# Small ribosomal subunit protein eS17A (rps1701), Schizosaccharomyces pombe

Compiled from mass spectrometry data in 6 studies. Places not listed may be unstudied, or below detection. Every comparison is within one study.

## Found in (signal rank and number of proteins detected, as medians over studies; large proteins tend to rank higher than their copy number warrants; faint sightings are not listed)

  cultured cells [#250 of 1800 (4 studies, 80 to 260)]

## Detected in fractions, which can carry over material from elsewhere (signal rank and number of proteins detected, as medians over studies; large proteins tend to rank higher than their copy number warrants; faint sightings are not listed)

  cultured cells, culture medium [#420 of 2800 (1 study)]

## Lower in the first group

  Schizosaccharomyces pombe whole-cell lysates; phosphate-free medium for 4 h vs before starvation: 1.4-fold
  Schizosaccharomyces pombe whole-cell lysates; phosphate-free medium for 8 h vs before starvation: 2.5-fold
  Schizosaccharomyces pombe whole-cell lysates; phosphate-free medium for 12 h vs before starvation: 3.2-fold
  Schizosaccharomyces pombe whole-cell lysates; phosphate-free medium for 24 h vs before starvation: 4.3-fold